## Vamp5 Vesicle-associated membrane protein 5 in Mus musculus

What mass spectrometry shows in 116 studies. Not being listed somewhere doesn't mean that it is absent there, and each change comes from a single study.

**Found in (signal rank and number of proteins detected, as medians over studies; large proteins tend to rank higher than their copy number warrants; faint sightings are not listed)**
  femur; #590 of 6200 (1 study)
  C2C12 myotubes; #530 of 4700 (2 studies, 500 to 550)
  hepatoma cells; #980 of 8600 (1 study)
  pelvis; #890 of 6100 (1 study)
  forearm bone; #990 of 6400 (1 study)
  splenic red pulp macrophages; #1100 of 6400 (1 study)
  preCFU-E bone marrow progenitors; #1000 of 4400 (1 study)
  preMegE bone marrow progenitors; #990 of 4200 (1 study)
  Hepa 1-6 cells; #1100 of 4500 (1 study)
  pancreatic cancer cells; #1300 of 7100 (1 study)
  Ba/F3 cells; #1500 of 5700 (1 study)
  spleen; #1800 of 8100 (7 studies, 1300 to 3300)
  leukemia stem cells; #1600 of 6100 (2 studies, 800 to 2400)
  soleus muscle; #1400 of 4200 (3 studies, 570 to 2000)
  Hoxb8 progenitor cells; #1600 of 4800 (1 study)
  pancreatic cancer organoids; #1700 of 5100 (1 study)
  muscle; #1400 of 3500 (1 study)
  hepatocytes; #1700 of 5300 (2 studies, 970 to 2500)
  gastrocnemius muscle; #1700 of 4700 (2 studies, 1200 to 2300)
  calvaria; #1700 of 4600 (1 study)
  sciatic nerve; #2200 of 6700 (4 studies, 1700 to 2600)
  skeletal muscle; #1700 of 4200 (6 studies, 1500 to 2700)
  calvarial osteoblasts; #2200 of 4800 (1 study)
  left ventricle; #2300 of 5100 (2 studies, 2000 to 2500)
  right ventricle; #2300 of 4900 (1 study)
  heart; #2300 of 4800 (15 studies, middle half 1700 to 2700)
  cardiomyocytes; #2600 of 5800 (2 studies, 2500 to 2600)
  jejunum; #3000 of 7600 (2 studies, 2100 to 3900)
  lung; #2700 of 5800 (11 studies, middle half 2100 to 3700)
  heart infarct border zone; #1900 of 2900 (1 study)
  embryonic fibroblasts; #3200 of 7600 (4 studies, 2600 to 5300)
  heart left ventricle; #2600 of 5000 (3 studies, 2500 to 2900)
  thoracic aorta; #3300 of 7900 (1 study)
  kidney; #3100 of 7000 (6 studies, 2400 to 4700)
  dorsal root ganglion; #3600 of 7900 (3 studies, 2800 to 4800)
  liver endothelial cells; #2700 of 4100 (1 study)
  glomerular endothelial cells; #2700 of 4000 (1 study)
  blood progenitor cells; #3900 of 8300 (1 study)
  astrocytes; #3600 of 6800 (2 studies, 3400 to 3700)
  liver; #3300 of 5900 (23 studies, middle half 2800 to 4100)
  diaphragm; #3400 of 6100 (1 study)
  CD8+ T cells; #3900 of 7700 (1 study)
  hippocampus; #3700 of 6800 (1 study)
  liver sinusoidal endothelial cells; #3600 of 6500 (1 study)
  lung tumor; #3500 of 5500 (1 study)
  cortex; #3800 of 6700 (1 study)
  retina; #3700 of 6100 (2 studies, 3000 to 4300)
  colon; #4000 of 6600 (2 studies, 2100 to 5900)
  cerebellum; #4100 of 6900 (1 study)
  right atrium; #3700 of 5500 (1 study)
  mast cells; #4100 of 6600 (1 study)
  left atrium; #3700 of 5500 (1 study)
  intestine; #4500 of 7800 (2 studies, 4400 to 4500)
  B16 cells; #3800 of 5600 (1 study)
  brown adipose tissue; #4300 of 7000 (2 studies, 3800 to 4800)
  Th17 cells; #4200 of 6000 (1 study)
  subcutaneous adipose tissue; #5100 of 8700 (1 study)
  visceral adipose tissue; #5100 of 8700 (1 study)
  microglia; #4500 of 6700 (4 studies, 2900 to 5900)
  ML-1 cells; #4700 of 7100 (1 study)

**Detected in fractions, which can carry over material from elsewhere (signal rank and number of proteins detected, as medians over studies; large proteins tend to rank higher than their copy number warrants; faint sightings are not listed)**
  brain microvessels, microvascular fragments; #650 of 9100 (1 study)

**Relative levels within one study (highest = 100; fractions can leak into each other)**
  kidney 100, liver 52, brain 36
  sciatic nerve 100, dorsal root ganglion 44, dorsal spinal cord 23
  fractions of 4T1 cells: small extracellular vesicles 100, motile vesicles 33, large extracellular vesicles 24, 2800 g pellet 24, down to blebbisomes 14

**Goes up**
  Myc knockout vs control — splenic follicular B cells from mice, sorted and activated in culture with anti-IgM and IL-4 for 24 h — 1.7-fold (n=3)
  4 weeks vs 1 week of age — kidney of C57BL/6J mice — 1.6-fold (n=10)
  14-week-old vs 4-week-old females — sciatic nerve of C57BL/6J mice — 1.9-fold (n=3)

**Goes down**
  activated vs naive — primary B cells from mouse lymph nodes — quantified only in Naive (n=3)
  LPS and IL-4 (24 h) vs naive — CD19+ B cells sorted from lymph nodes of adult C57BL/6 mice — 1.7-fold (n=3)
  anti-CD40 + IL-4 (40 h) vs naive — B cells purified from lymph nodes of adult C57BL/6 mice — quantified only in naive (n=3)
  anti-IgM + anti-CD40 (40 h) vs naive — B cells purified from lymph nodes of adult C57BL/6 mice — quantified only in naive (n=3)
  anti-IgM + anti-CD40 + IL-4 (40 h) vs naive — B cells purified from lymph nodes of adult C57BL/6 mice — quantified only in naive (n=3)
  T-cadherin siRNA vs control siRNA — C2C12 mouse myotubes — 1.6-fold (n=4)
  AICAR (0.5 mM, 6 h) vs untreated — conditioned serum-free medium of differentiated C2C12 myotubes — quantified only in Control (n=5)
  heterozygous Chchd10 mutant knock-in vs wild type — heart tissue of mice — 1.4-fold (n=4)
  day 4 neutrophils vs day 0 progenitors, control cells — neutrophils differentiated from mouse Hoxb8 cells for 4 days vs mouse Hoxb8 cell-derived progenitors, before differentiation — quantified only in d0 control (n=3)
  Nedd4-2 conditional knockout vs control, both on vehicle food — lungs of adult mice with doxycycline-inducible Nedd4-2 deletion in lung epithelial cells and littermate controls — 1.7-fold (n=8)
  bleomycin (21 days) vs PBS, in wild type — lung of adult C57BL/6J mice — 1.3-fold (n=3)
  IgE and IL-33 vs untreated — cultured primary mouse mast cells — 1.8-fold (n=4)
  IgE, IL-4 and IL-33 vs untreated — cultured primary mouse mast cells — 1.9-fold (n=4)
  APP NL-G-F knock-in vs wild type, 12 months old — CD11b-positive microglia isolated from cerebrum of mice — 1.5-fold (n=3)
  Erk1 R84H vs wild-type Erk1, day 1 — NIH3T3 mouse fibroblast stable clones expressing human Erk1 — 3-fold (n=3)
  Erk1 R84S vs wild-type Erk1, day 3 — NIH3T3 mouse fibroblast stable clones expressing human Erk1 — 2.1-fold (n=3)
  Erk1 R84H vs wild-type Erk1, day 3 — NIH3T3 mouse fibroblast stable clones expressing human Erk1 — 3.5-fold (n=3)
  24 h 2D culture of primary hepatocytes vs whole liver — primary hepatocytes isolated from liver of adult male C57BL/6NTac mice and 2D-cultured vs liver of adult male C57BL/6NTac mice — 4-fold (n=8)
  spared nerve injury vs sham surgery, 14 days after — sciatic nerve of 4-week-old male mice — 1.5-fold (n=6)
  p300/CBP double knockout (day 5) vs wild type — tibialis anterior skeletal muscle of adult mice — 1.7-fold (n=3)

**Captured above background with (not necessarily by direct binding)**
  FZD4-BioID pull-down vs GFP-BioID pull-down — streptavidin pull-downs of V5-FZD4-BioID from mouse bEnd.3 brain endothelial cells vs streptavidin pull-downs of GFP-BioID from mouse bEnd.3 brain endothelial cells — 27-fold (n=2)
  C15-TurboID proximity labeling vs 802-TurboID control — streptavidin pull-downs from mouse cells expressing ectromelia virus C15 protein constructs — quantified only in Turbo-C15 (n=5)
  ZDHHC20 Y181G vs wild-type ZDHHC20, both with C18-Bz palmitate probe — probe-labelled protein pull-downs from mouse PDA530 Met pancreatic cancer cells overexpressing ZDHHC20 — quantified only in Y181G ZDHHC20 (n=4)

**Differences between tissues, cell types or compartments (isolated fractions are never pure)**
  MoVes vs small EVs — extracellular vesicles from mouse 4T1 breast cancer cells — 2.7-fold lower (n=3)
  dorsal spinal cord vs dorsal root ganglia — Mus musculus — 1.8-fold lower (n=6)
  kidney vs brain — Mus musculus — 2.7-fold higher (n=2)
  mesangial cells vs endothelial cells — Mus musculus — quantified only in endothelial (n=5)

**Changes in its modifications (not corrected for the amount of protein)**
  S41 phosphorylation (Q9Z2P8): quizartinib (24 h) vs untreated — mouse Ba/F3 cells expressing FLT3-ITD with the insertion in the juxtamembrane domain — 2.2-fold higher (n=4)
  S49 phosphorylation (Q9Z2P8): JAK2 V617F vs wild-type JAK2, both untreated — mouse Ba/F3 pro-B cells expressing JAK2 — 3.7-fold higher (n=4)
  S52 phosphorylation (Q9Z2P8): JAK2 V617F vs wild-type JAK2, both untreated — mouse Ba/F3 pro-B cells expressing JAK2 — 2.5-fold higher (n=4)